DHX30 (ATP-dependent RNA helicase DHX30), Gallus gallus

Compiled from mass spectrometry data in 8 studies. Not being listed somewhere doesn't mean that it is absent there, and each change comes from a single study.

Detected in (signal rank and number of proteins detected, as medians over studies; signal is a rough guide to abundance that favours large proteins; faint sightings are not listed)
* DT40 cells — rank 650 of 5100 (2 studies, 560 to 750)
* bursa of Fabricius (Gallus gallus with Reticuloendotheliosis virus) — rank 1200 of 5600 (1 study)
* chondrogenic micromass culture — rank 1400 of 5900 (1 study)
* brain — rank 2100 of 6300 (1 study)
* midbrain — rank 2300 of 5800 (1 study)
* DF-1 cells — rank 1600 of 2800 (1 study)
* DF-1 cells (Gallus gallus with Infectious bursal disease virus) — rank 2000 of 2900 (1 study)
* liver — rank 3500 of 5300 (1 study)

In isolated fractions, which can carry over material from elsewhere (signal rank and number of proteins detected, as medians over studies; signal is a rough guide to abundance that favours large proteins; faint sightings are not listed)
* DT40 cells, chromatin — rank 640 of 4200 (1 study)

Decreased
* chondrogenic micromass cultures from chicken embryonic limb bud chondroprogenitor cells; day 15 vs day 1 of chondrogenic culture: 2.6x (n=3)
* chondrogenic micromass cultures from chicken embryonic limb bud chondroprogenitor cells; day 6 vs day 1 of chondrogenic culture: 1.5x (n=3)